## ATP16, ATP synthase subunit delta, mitochondrial, Saccharomyces cerevisiae

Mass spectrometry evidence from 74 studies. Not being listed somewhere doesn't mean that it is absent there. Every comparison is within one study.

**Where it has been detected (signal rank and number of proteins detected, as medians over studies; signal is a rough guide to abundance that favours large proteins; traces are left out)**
  colonies [#45 of 2500 (1 study)]
  meiotic cells [#440 of 2600 (1 study)]
  cultured cells [#790 of 3000 (62 studies, middle half 450 to 1300)]

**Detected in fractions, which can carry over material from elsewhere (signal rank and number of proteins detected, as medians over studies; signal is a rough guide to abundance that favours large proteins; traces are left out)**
  cultured cells, mitochondria [#60 of 2600 (5 studies, 44 to 600)]
  cultured cells, 1,000 g pellet [#150 of 3900 (1 study)]
  cultured cells, 3,000 g pellet [#170 of 3900 (1 study)]
  cultured cells, 6,000 g pellet [#280 of 4000 (1 study)]
  cultured cells, vacuoles [#370 of 2100 (1 study)]
  cultured cells, soluble fraction [#460 of 2700 (1 study)]
  cultured cells, nucleus [#600 of 3300 (1 study)]

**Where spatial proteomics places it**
  mitochondrion [yeast cells]

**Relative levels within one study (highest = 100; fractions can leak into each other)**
  fractions of cultured cells: 1,000 g pellet 100, 3,000 g pellet 92, 6,000 g pellet 37, 12,000 g pellet 1

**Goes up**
  UPF3 deletion vs wild type, in Saccharomyces cerevisiae cells: 1.5x (n=4)
  ethanol vs glucose as carbon source, wild type, in Saccharomyces cerevisiae cells: 7.4x (n=4)

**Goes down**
  psr1 psr2 double deletion vs wild type, in Saccharomyces cerevisiae P1 strain colonies grown 4 days on GMA medium: 1.6x (n=3)
  NatA knockout vs wild type, both grown on glycerol, in BY4741 yeast cells: 1.8x (n=3)
  12 °C vs 30 °C, in Saccharomyces cerevisiae bioethanol strain Ethanol Red grown in anaerobic glucose-limited chemostats: 5.5x (n=3)
  2 h recovery vs YPE growth, wild type, in Saccharomyces cerevisiae cells: 1.5x (n=3)
  prior heat shock vs no heat shock, 1 h glucose starvation, in haploid Saccharomyces cerevisiae cells grown in SCD medium: 2.1x (n=4)
  37 °C vs 23 °C in wild type, in mitochondria isolated from Saccharomyces cerevisiae YPH499 cells: 1.5x (n=4)